Protein content of nanovesicles extruded from human trophectoderm stem cells (rows 1–295 of 2066)

Nanovesicles were made by forcing human trophectoderm stem cells through membranes with small pores. This breaks the cells into vesicles of roughly exosome size within hours. It was proposed as a faster, higher-yield substitute for naturally released extracellular vesicles to aid embryo implantation.

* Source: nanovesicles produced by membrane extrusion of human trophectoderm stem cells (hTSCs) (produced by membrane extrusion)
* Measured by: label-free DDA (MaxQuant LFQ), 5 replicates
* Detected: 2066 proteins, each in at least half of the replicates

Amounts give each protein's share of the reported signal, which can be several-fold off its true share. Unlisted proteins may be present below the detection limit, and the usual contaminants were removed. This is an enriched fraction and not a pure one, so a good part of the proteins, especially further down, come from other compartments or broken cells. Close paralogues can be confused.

* MYH9 Myosin-9 — 7.2%
* ACTB Actin, cytoplasmic 1 — 4.4%
* VIM Vimentin — 3.4%
* CKAP4 Cytoskeleton-associated protein 4 — 1.8%
* TUBB4B Tubulin beta-4B chain — 1.6%
* TUBA1B Tubulin alpha-1B chain — 1.5%
* GAPDH Glyceraldehyde-3-phosphate dehydrogenase — 1.2%
* ATP5F1B ATP synthase F(1) complex subunit beta, mitochondrial — 1.1%
* H2AC14/H2AC12/H2AJ/… Histone H2A type 1-J — 1%
* FLNA Filamin-A — 0.95%
* ATP5F1A ATP synthase F(1) complex subunit alpha, mitochondrial — 0.95%
* KRT8 Keratin, type II cytoskeletal 8 — 0.9%
* H4C1 Histone H4 — 0.88%
* MYL6 Myosin light polypeptide 6 — 0.87%
* DYNC1H1 Cytoplasmic dynein 1 heavy chain 1 — 0.87%
* HSPD1 60 kDa heat shock protein, mitochondrial — 0.86%
* PLEC Plectin — 0.85%
* MVP Major vault protein — 0.83%
* HSPA5 Endoplasmic reticulum chaperone BiP — 0.81%
* CLTC Clathrin heavy chain 1 — 0.73%
* HSP90B1 Endoplasmin — 0.67%
* AHNAK Neuroblast differentiation-associated protein AHNAK — 0.66%
* HSP90AB1 Heat shock protein HSP 90-beta — 0.63%
* KRT18 Keratin, type I cytoskeletal 18 — 0.57%
* MYL12A Myosin regulatory light chain 12A — 0.56%
* FLNB Filamin-B — 0.54%
* FN1 Fibronectin — 0.53%
* VDAC1 Non-selective voltage-gated ion channel VDAC1 — 0.5%
* VDAC2 Non-selective voltage-gated ion channel VDAC2 — 0.49%
* H2BC21/H2BC3/H2BC17/… Histone H2B type 2-E — 0.49%
* LMNA Prelamin-A/C — 0.47%
* EEF1A1/EEF1A1P5 Elongation factor 1-alpha 1 — 0.47%
* PKM Pyruvate kinase PKM — 0.46%
* ACTC1/ACTA1 Actin, alpha cardiac muscle 1 — 0.46%
* ACTN1 Alpha-actinin-1 — 0.43%
* RPLP2 Large ribosomal subunit protein P2 — 0.41%
* P4HB Protein disulfide-isomerase — 0.4%
* HSPA8 Heat shock cognate 71 kDa protein — 0.39%
* TUBB Tubulin beta chain — 0.39%
* FLNC Filamin-C — 0.39%
* SQOR Sulfide:quinone oxidoreductase, mitochondrial — 0.38%
* COL12A1 Collagen alpha-1(XII) chain — 0.37%
* RPS3 Small ribosomal subunit protein uS3 — 0.36%
* ANXA2/ANXA2P2 Annexin A2 — 0.34%
* HSPA9 Stress-70 protein, mitochondrial — 0.34%
* RPL7A Large ribosomal subunit protein eL8 — 0.33%
* NCL Nucleolin — 0.32%
* PHB1 Prohibitin 1 — 0.32%
* COPA Coatomer subunit alpha — 0.32%
* RPL4 Large ribosomal subunit protein uL4 — 0.32%
* CD44 CD44 antigen — 0.32%
* COL6A3 Collagen alpha-3(VI) chain — 0.3%
* MYOF Myoferlin — 0.3%
* PDIA3 Protein disulfide-isomerase A3 — 0.3%
* PRKDC DNA-dependent protein kinase catalytic subunit — 0.3%
* RPLP0 Large ribosomal subunit protein uL10 — 0.3%
* IQGAP1 Ras GTPase-activating-like protein IQGAP1 — 0.3%
* ASPH Aspartyl/asparaginyl beta-hydroxylase — 0.29%
* ATP2A2 Sarcoplasmic/endoplasmic reticulum calcium ATPase 2 — 0.28%
* SLC25A6 ADP/ATP translocase 3 — 0.28%
* MYH10 Myosin-10 — 0.28%
* RPN1 Dolichyl-diphosphooligosaccharide--protein glycosyltransferase subunit 1 — 0.27%
* CANX Calnexin — 0.27%
* TUBB6 Tubulin beta-6 chain — 0.26%
* RTN4 Reticulon-4 — 0.26%
* MDH2 Malate dehydrogenase, mitochondrial — 0.26%
* FASN Fatty acid synthase — 0.26%
* PPIB Peptidyl-prolyl cis-trans isomerase B — 0.25%
* RPS9 Small ribosomal subunit protein uS4 — 0.25%
* RPS8 Small ribosomal subunit protein eS8 — 0.24%
* ITGB1 Integrin beta-1 — 0.24%
* RPL18 Large ribosomal subunit protein eL18 — 0.24%
* EEF2 Elongation factor 2 — 0.23%
* HADHA Trifunctional enzyme subunit alpha, mitochondrial — 0.23%
* CYB5R3 NADH-cytochrome b5 reductase 3 — 0.22%
* LRRC59 Leucine-rich repeat-containing protein 59 — 0.22%
* RACK1 Small ribosomal subunit protein RACK1 — 0.22%
* RPL7 Large ribosomal subunit protein uL30 — 0.21%
* ATP5PD ATP synthase peripheral stalk subunit d, mitochondrial — 0.21%
* RPN2 Dolichyl-diphosphooligosaccharide--protein glycosyltransferase subunit 2 — 0.21%
* ACTN4 Alpha-actinin-4 — 0.21%
* RPL27 Large ribosomal subunit protein eL27 — 0.2%
* CALR Calreticulin — 0.2%
* SPTBN1 Spectrin beta chain, non-erythrocytic 1 — 0.2%
* RPS2 Small ribosomal subunit protein uS5 — 0.2%
* KRT19 Keratin, type I cytoskeletal 19 — 0.19%
* HSPE1 10 kDa heat shock protein, mitochondrial — 0.19%
* SERPINH1 Serpin H1 — 0.19%
* RPS6 Small ribosomal subunit protein eS6 — 0.19%
* WDR1 WD repeat-containing protein 1 — 0.19%
* TLN1 Talin-1 — 0.18%
* RPS4X Small ribosomal subunit protein eS4, X isoform — 0.18%
* ACLY ATP-citrate synthase — 0.18%
* LDHA L-lactate dehydrogenase A chain — 0.18%
* IMMT MICOS complex subunit MIC60 — 0.18%
* COPB2 Coatomer subunit beta' — 0.18%
* YBX1 Y-box-binding protein 1 — 0.17%
* RAB6A Ras-related protein Rab-6A — 0.17%
* DDOST Dolichyl-diphosphooligosaccharide--protein glycosyltransferase 48 kDa subunit — 0.17%
* H1-5 Histone H1.5 — 0.17%
* RPL22 Large ribosomal subunit protein eL22 — 0.17%
* PHB2 Prohibitin-2 — 0.17%
* TFRC Transferrin receptor protein 1 — 0.17%
* LMAN1 Protein ERGIC-53 — 0.17%
* RRBP1 Ribosome-binding protein 1 — 0.16%
* GLUD1/GLUD2 Glutamate dehydrogenase 1, mitochondrial — 0.16%
* RPS27A/UBC/UBB Ubiquitin-ribosomal protein eS31 fusion protein — 0.16%
* HSP90AA1 Heat shock protein HSP 90-alpha — 0.16%
* GANAB Neutral alpha-glucosidase AB — 0.16%
* SPTAN1 Spectrin alpha chain, non-erythrocytic 1 — 0.16%
* ILF3 Interleukin enhancer-binding factor 3 — 0.16%
* RPS3A Small ribosomal subunit protein eS1 — 0.16%
* RPL13 Large ribosomal subunit protein eL13 — 0.15%
* ESYT1 Extended synaptotagmin-1 — 0.15%
* LGALS1 Galectin-1 — 0.15%
* RPS14 Small ribosomal subunit protein uS11 — 0.15%
* P4HA1 Prolyl 4-hydroxylase subunit alpha-1 — 0.15%
* RPL12 Large ribosomal subunit protein uL11 — 0.15%
* PDIA6 Protein disulfide-isomerase A6 — 0.15%
* SYNCRIP Heterogeneous nuclear ribonucleoprotein Q — 0.15%
* PDIA4 Protein disulfide-isomerase A4 — 0.15%
* CAVIN1 Caveolae-associated protein 1 — 0.15%
* RPS15A Small ribosomal subunit protein uS8 — 0.15%
* PPIA Peptidyl-prolyl cis-trans isomerase A — 0.14%
* HLA-A HLA class I histocompatibility antigen, A alpha chain — 0.14%
* RPL13A/RPL13AP3 Large ribosomal subunit protein uL13 — 0.14%
* SND1 Staphylococcal nuclease domain-containing protein 1 — 0.14%
* STOML2 Stomatin-like protein 2, mitochondrial — 0.14%
* STOM Stomatin — 0.14%
* RPS13 Small ribosomal subunit protein uS15 — 0.13%
* APMAP Adipocyte plasma membrane-associated protein — 0.13%
* GCN1 Stalled ribosome sensor GCN1 — 0.13%
* RPL23A Large ribosomal subunit protein uL23 — 0.13%
* MACF1 Microtubule-actin cross-linking factor 1, isoforms 1/2/3/4/5 — 0.13%
* RAB1B/RAB1C Ras-related protein Rab-1B — 0.13%
* PABPC1 Polyadenylate-binding protein 1 — 0.13%
* PLOD2 Procollagen-lysine 5-dioxygenase — 0.13%
* RPS25 Small ribosomal subunit protein eS25 — 0.13%
* PFKP ATP-dependent 6-phosphofructokinase, platelet type — 0.13%
* ATP1A1 Sodium/potassium-transporting ATPase subunit alpha-1 — 0.13%
* COPB1 Coatomer subunit beta — 0.13%
* ATP5PO ATP synthase peripheral stalk subunit OSCP, mitochondrial — 0.13%
* TKT Transketolase — 0.12%
* TUFM Elongation factor Tu, mitochondrial — 0.12%
* RPL3 Large ribosomal subunit protein uL3 — 0.12%
* VAT1 Synaptic vesicle membrane protein VAT-1 homolog — 0.12%
* SSR4 Translocon-associated protein subunit delta — 0.12%
* TRIM28 Transcription intermediary factor 1-beta — 0.12%
* H1-2 Histone H1.2 — 0.12%
* RPL9 Large ribosomal subunit protein uL6 — 0.12%
* RAB7A Ras-related protein Rab-7a — 0.12%
* SLC25A3 Solute carrier family 25 member 3 — 0.12%
* GFPT1 Glutamine--fructose-6-phosphate aminotransferase [isomerizing] 1 — 0.12%
* RPL24 Large ribosomal subunit protein eL24 — 0.12%
* FSCN1 Fascin — 0.12%
* COPG1 Coatomer subunit gamma-1 — 0.12%
* RPL6 Large ribosomal subunit protein eL6 — 0.11%
* IKBIP Inhibitor of nuclear factor kappa-B kinase-interacting protein — 0.11%
* RPL15 Large ribosomal subunit protein eL15 — 0.11%
* PTBP1 Polypyrimidine tract-binding protein 1 — 0.11%
* UBR4 E3 ubiquitin-protein ligase UBR4 — 0.11%
* SOD2 Superoxide dismutase [Mn], mitochondrial — 0.11%
* SFXN3 Sideroflexin-3 — 0.11%
* NT5E 5'-nucleotidase — 0.11%
* SLC25A24 Mitochondrial adenyl nucleotide antiporter SLC25A24 — 0.11%
* SCP2 Sterol carrier protein 2 — 0.11%
* LRPPRC Leucine-rich PPR motif-containing protein, mitochondrial — 0.11%
* CSE1L Exportin-2 — 0.11%
* NDUFS1 NADH-ubiquinone oxidoreductase 75 kDa subunit, mitochondrial — 0.11%
* SLC25A5 ADP/ATP translocase 2 — 0.11%
* GOT2 Aspartate aminotransferase, mitochondrial — 0.11%
* SURF4 Surfeit locus protein 4 — 0.11%
* AP2B1 AP-2 complex subunit beta — 0.11%
* EPRS1 Bifunctional glutamate/proline--tRNA ligase — 0.11%
* NOMO3/NOMO2 BOS complex subunit NOMO3 — 0.11%
* CAD Multifunctional protein CAD — 0.11%
* HADHB Trifunctional enzyme subunit beta, mitochondrial — 0.1%
* RPS18 Small ribosomal subunit protein uS13 — 0.1%
* SFXN1 Sideroflexin-1 — 0.1%
* PGK1 Phosphoglycerate kinase 1 — 0.1%
* CALM3/CALM2/CALM1 Calmodulin-3 — 0.1%
* ETFA Electron transfer flavoprotein subunit alpha, mitochondrial — 0.1%
* RAB11B/RAB11A Ras-related protein Rab-11B — 0.1%
* CS Citrate synthase, mitochondrial — 0.1%
* RPS16 Small ribosomal subunit protein uS9 — 0.099%
* RPS27L Ribosomal protein eS27-like — 0.099%
* CYB5A Cytochrome b5 — 0.098%
* RPL10A Large ribosomal subunit protein uL1 — 0.097%
* PA2G4 Proliferation-associated protein 2G4 — 0.097%
* NNT NAD(P) transhydrogenase, mitochondrial — 0.096%
* SHMT2 Serine hydroxymethyltransferase, mitochondrial — 0.095%
* DLST Dihydrolipoyllysine-residue succinyltransferase component of 2-oxoglutarate dehydrogenase complex, mitochondrial — 0.095%
* RPL11 Large ribosomal subunit protein uL5 — 0.093%
* HNRNPD Heterogeneous nuclear ribonucleoprotein D0 — 0.092%
* IARS1 Isoleucine--tRNA ligase, cytoplasmic — 0.092%
* VCP Transitional endoplasmic reticulum ATPase — 0.092%
* TGM2 Protein-glutamine gamma-glutamyltransferase 2 — 0.092%
* ACAT1 Acetyl-CoA acetyltransferase, mitochondrial — 0.09%
* AP2A1 AP-2 complex subunit alpha-1 — 0.089%
* MYH14 Myosin-14 — 0.089%, seen in 3 of 5
* PGRMC1 Membrane-associated progesterone receptor component 1 — 0.088%
* TUBB2A Tubulin beta-2A chain — 0.087%
* PGAM1 Phosphoglycerate mutase 1 — 0.087%
* ENO1 Alpha-enolase — 0.086%
* HNRNPK Heterogeneous nuclear ribonucleoprotein K — 0.085%
* ACO2 Aconitate hydratase, mitochondrial — 0.085%
* SSR1 Translocon-associated protein subunit alpha — 0.085%
* HSD17B4 Peroxisomal multifunctional enzyme type 2 — 0.084%
* LMAN2 Vesicular integral-membrane protein VIP36 — 0.083%
* UQCRC2 Cytochrome b-c1 complex subunit 2, mitochondrial — 0.083%
* HNRNPC Heterogeneous nuclear ribonucleoproteins C1/C2 — 0.082%
* RPS20 Small ribosomal subunit protein uS10 — 0.081%
* SEC23A Protein transport protein Sec23A — 0.081%
* RPL19 Large ribosomal subunit protein eL19 — 0.081%
* ACAA2 3-ketoacyl-CoA thiolase, mitochondrial — 0.081%
* TUBB3 Tubulin beta-3 chain — 0.08%
* MYO1C Unconventional myosin-Ic — 0.079%
* DHX9 ATP-dependent RNA helicase A — 0.078%
* BSG Basigin — 0.078%
* SEPTIN2 Septin-2 — 0.078%
* PDHB Pyruvate dehydrogenase E1 component subunit beta, mitochondrial — 0.077%
* VDAC3 Non-selective voltage-gated ion channel VDAC3 — 0.077%
* RPS24 Small ribosomal subunit protein eS24 — 0.076%
* SEC22B Vesicle-trafficking protein SEC22b — 0.076%
* NPM1 Nucleophosmin — 0.075%
* ACSL4 Long-chain-fatty-acid--CoA ligase 4 — 0.075%
* HNRNPM Heterogeneous nuclear ribonucleoprotein M — 0.075%
* RPL5 Large ribosomal subunit protein uL18 — 0.075%
* COX4I1 Cytochrome c oxidase subunit 4 isoform 1, mitochondrial — 0.074%
* RPS26/RPS26P11 Small ribosomal subunit protein eS26 — 0.074%
* MSN Moesin — 0.073%
* TMED9 Transmembrane emp24 domain-containing protein 9 — 0.073%
* ACADVL Very long-chain specific acyl-CoA dehydrogenase, mitochondrial — 0.073%
* BASP1 Brain acid soluble protein 1 — 0.073%
* MTCH2 Mitochondrial carrier homolog 2 — 0.073%
* LRP1 Prolow-density lipoprotein receptor-related protein 1 — 0.073%
* ATAD3A ATPase family AAA domain-containing protein 3A — 0.072%
* MT-CO2 Cytochrome c oxidase subunit 2 — 0.072%
* SERPINE1 Plasminogen activator inhibitor 1 — 0.072%
* KPNB1 Importin subunit beta-1 — 0.072%
* RPL35A Large ribosomal subunit protein eL33 — 0.072%
* IARS2 Isoleucine--tRNA ligase, mitochondrial — 0.071%
* PRDX6 Peroxiredoxin-6 — 0.071%
* MAP1B Microtubule-associated protein 1B — 0.071%
* RPS19 Small ribosomal subunit protein eS19 — 0.071%
* RPS7 Small ribosomal subunit protein eS7 — 0.071%
* PRKCSH Glucosidase 2 subunit beta — 0.07%
* MOGS Mannosyl-oligosaccharide glucosidase — 0.07%
* ILF2 Interleukin enhancer-binding factor 2 — 0.07%
* RTCB RNA-splicing ligase RtcB homolog — 0.07%
* IGF2BP2 Insulin-like growth factor 2 mRNA-binding protein 2 — 0.069%
* PGRMC2 Membrane-associated progesterone receptor component 2 — 0.069%
* SRPRB Signal recognition particle receptor subunit beta — 0.069%
* RPL36 Large ribosomal subunit protein eL36 — 0.069%
* SEPTIN9 Septin-9 — 0.068%
* PAFAH1B1 Platelet-activating factor acetylhydrolase IB subunit beta — 0.068%
* PLAT Tissue-type plasminogen activator — 0.068%
* YWHAZ 14-3-3 protein zeta/delta — 0.068%
* HNRNPU Heterogeneous nuclear ribonucleoprotein U — 0.068%
* YBX3 Y-box-binding protein 3 — 0.067%
* DDX17 Probable ATP-dependent RNA helicase DDX17 — 0.066%
* ATP2B4 Plasma membrane calcium-transporting ATPase 4 — 0.066%
* ITGA2 Integrin alpha-2 — 0.066%
* DARS1 Aspartate--tRNA ligase, cytoplasmic — 0.065%
* PDLIM1 PDZ and LIM domain protein 1 — 0.065%
* NCLN BOS complex subunit NCLN — 0.065%
* RAB2A Ras-related protein Rab-2A — 0.065%
* H3C15/H3-4/H3-3A/… Histone H3.2 — 0.064%
* CSRP1 Cysteine and glycine-rich protein 1 — 0.064%
* ATP5ME ATP synthase F(0) complex subunit e, mitochondrial — 0.064%
* STT3A Dolichyl-diphosphooligosaccharide--protein glycosyltransferase subunit STT3A — 0.064%
* NCEH1 Neutral cholesterol ester hydrolase 1 — 0.062%
* TRAP1 Heat shock protein 75 kDa, mitochondrial — 0.062%
* COX5B Cytochrome c oxidase subunit 5B, mitochondrial — 0.062%
* RPL23 Large ribosomal subunit protein uL14 — 0.061%
* ACSL3 Fatty acid CoA ligase Acsl3 — 0.061%
* ATP5PB ATP synthase peripheral stalk subunit b, mitochondrial — 0.061%
* HDLBP Vigilin — 0.061%
* EIF2S3/EIF2S3B Eukaryotic translation initiation factor 2 subunit 3 — 0.061%
* NIBAN2 Protein Niban 2 — 0.06%
* EEF1G Elongation factor 1-gamma — 0.06%
* ALDH2 Aldehyde dehydrogenase, mitochondrial — 0.06%
* TMEM43 Transmembrane protein 43 — 0.06%
* UGGT1 UDP-glucose:glycoprotein glucosyltransferase 1 — 0.06%
* PRPF8 Pre-mRNA-processing-splicing factor 8 — 0.06%
* LETM1 Mitochondrial proton/calcium exchanger protein — 0.059%
* HNRNPL Heterogeneous nuclear ribonucleoprotein L — 0.059%
* UQCRC1 Cytochrome b-c1 complex subunit 1, mitochondrial — 0.059%
* EHD1 EH domain-containing protein 1 — 0.058%
* RARS1 Arginine--tRNA ligase, cytoplasmic — 0.058%
* PFN1 Profilin-1 — 0.058%
* TMED10 Transmembrane emp24 domain-containing protein 10 — 0.058%
* RAB14 Ras-related protein Rab-14 — 0.058%
* OAT Ornithine aminotransferase, mitochondrial — 0.057%
* GPX8 Probable glutathione peroxidase 8 — 0.057%

Mitochondrial proteins (ATP synthase alpha and beta, HSPD1, VDAC1 and VDAC2, prohibitin) rank high. So do endoplasmic reticulum proteins (BiP, endoplasmin, CKAP4) and core histones. Extrusion therefore packages internal membranes and nuclear material along with plasma membrane, unlike vesicles released naturally.